**Saccharomyces cerevisiae GCV2 (Glycine dehydrogenase (decarboxylating), mitochondrial)**

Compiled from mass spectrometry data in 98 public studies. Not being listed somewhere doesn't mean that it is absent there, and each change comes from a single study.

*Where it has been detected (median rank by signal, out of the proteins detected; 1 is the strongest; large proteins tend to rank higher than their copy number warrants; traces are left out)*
• meiotic cells  no. 360 of 2600 (1 study)
• cultured cells  no. 620 of 3000 (79 studies, middle half 450 to 950)
• colonies  no. 980 of 2500 (1 study)

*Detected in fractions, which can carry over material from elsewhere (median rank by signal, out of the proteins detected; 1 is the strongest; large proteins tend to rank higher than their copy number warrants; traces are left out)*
• cultured cells, vacuolar membrane  no. 180 of 2600 (1 study)
• cultured cells, mitochondria  no. 210 of 2100 (6 studies, 92 to 520)
• cultured cells, 3,000 g pellet  no. 380 of 3900 (1 study)
• cultured cells, vacuoles  no. 280 of 2100 (1 study)
• cultured cells, 1,000 g pellet  no. 420 of 3900 (1 study)
• cultured cells, nucleus  no. 440 of 3400 (1 study)
• cultured cells, soluble fraction  no. 720 of 2700 (2 studies, 680 to 770)
• cultured cells, 6,000 g pellet  no. 1100 of 4000 (1 study)
• cultured cells, chromatin  no. 1400 of 4600 (1 study)

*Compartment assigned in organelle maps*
• mitochondrion  yeast cells

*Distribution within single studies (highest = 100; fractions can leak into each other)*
• fractions of cultured cells: whole 100, crude membranes 63, carbonate-washed membranes 33, ER membranes, Rtn1 immunoisolation 29
• fractions of cultured cells: 3,000 g pellet 100, 1,000 g pellet 77, 6,000 g pellet 21, cytosol 1, down to 12,000 g pellet 1

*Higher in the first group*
• nitrogen limitation (C/N 30) vs carbon limitation — Saccharomyces cerevisiae chemostat cultures at dilution rate 0.2 per hour — 1.7x (n=2)
• nitrogen limitation (C/N 50) vs carbon limitation — Saccharomyces cerevisiae chemostat cultures at dilution rate 0.2 per hour — 1.9x (n=2)
• nitrogen limitation (C/N 115) vs carbon limitation — Saccharomyces cerevisiae chemostat cultures at dilution rate 0.2 per hour — 2.2x (n=2)
• tryptophan-lacking vs tryptophan-containing medium, both in hydroxyurea — ymr1∆ inp53∆ mutant Saccharomyces cerevisiae cells — 3.4x (n=3)
• 37 °C for 60 min vs 25 °C, Hsf1-depleted Msn2/4-deleted cells — Saccharomyces cerevisiae cells — 1.8x (n=3)
• Hsf1 depletion with Msn2/Msn4 deletion vs wild type, at 37 °C for 60 min — Saccharomyces cerevisiae cells — 1.6x (n=3)
• 5 h vs 0 h in sporulation medium — diploid SK1 budding yeast cells — 1.6x (n=3)
• 10 h vs 0 h in sporulation medium — diploid SK1 budding yeast cells — 1.9x (n=3)
• rrp6 deletion vs wild type, both naive — Saccharomyces cerevisiae BY4741 rrp6 deletion cells vs Saccharomyces cerevisiae BY4741 wild-type cells — 1.7x (n=4)
• ubc4 deletion vs wild type — exponentially growing Saccharomyces cerevisiae W303 cells in YEPD medium at 25 °C — 1.6x (n=3)
• 2 h glycerol at 37°C vs glucose, wild type — Saccharomyces cerevisiae BY4741 cells — 1.7x (n=4)
• pho81 deletion vs wild type, both under phosphate starvation — Saccharomyces cerevisiae W303-derived yeast cells — 1.6x (n=3)
• atg13 pho81 double deletion vs wild type, both under phosphate starvation — Saccharomyces cerevisiae W303-derived yeast cells — 1.6x (n=3)
• prior heat shock vs no heat shock, 1 h glucose starvation — haploid Saccharomyces cerevisiae cells grown in SCD medium — 1.6x (n=4)
• prior heat shock vs no heat shock, 20 h glucose starvation — haploid Saccharomyces cerevisiae cells grown in SCD medium — 1.5x (n=4)

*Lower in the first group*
• tunicamycin (4 h) vs untreated — wild-type Saccharomyces cerevisiae cells grown in SCD medium — 1.6x (n=4)
• ups1Δ vs wild type — Saccharomyces cerevisiae cells grown in synthetic complete glucose medium — 1.7x (n=4)
• 0.45 mM H2O2 (15 min) vs untreated, monosome fraction — sucrose gradient fractions of formaldehyde-crosslinked cytoplasmic extracts from Saccharomyces cerevisiae BY4741 cells — 3.3x (n=4)

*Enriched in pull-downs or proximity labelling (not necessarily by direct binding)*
• Pat1-TAP pull-down vs total extract — TAP-tag purifications from Saccharomyces cerevisiae cells vs total protein extract of Saccharomyces cerevisiae cells — 21x (n=3)
• Hsp78-GFP pull-down vs control pull-down, both in rho0 cells — anti-GFP pull-downs from Saccharomyces cerevisiae rho0 cells lacking mitochondrial DNA grown in galactose medium — quantified only in rho0 Hsp78-GFP (n=4)
• ALFA-tagged Lcb1 lacking transmembrane helix 1 pull-down vs untagged control pull-down — anti-ALFA pull-downs from Saccharomyces cerevisiae cells — quantified only in Lcb1 ΔTM1 (n=3)

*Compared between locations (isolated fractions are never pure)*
• Elo3-isolated ER membranes vs whole cell lysate — Saccharomyces cerevisiae cells expressing Elo3 bait grown in SCD complete medium — 4.7x lower (n=3)
• Rtn1-isolated ER membranes vs whole cell lysate — Saccharomyces cerevisiae cells expressing Rtn1 bait grown in SCD complete medium — 4.2x lower (n=3)

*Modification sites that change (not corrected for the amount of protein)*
• S29 phosphorylation (P49095): nitrogen starvation vs exponential growth, wild type — Saccharomyces cerevisiae wild-type cells grown in synthetic dextrose complete medium — 2.2x lower (n=6)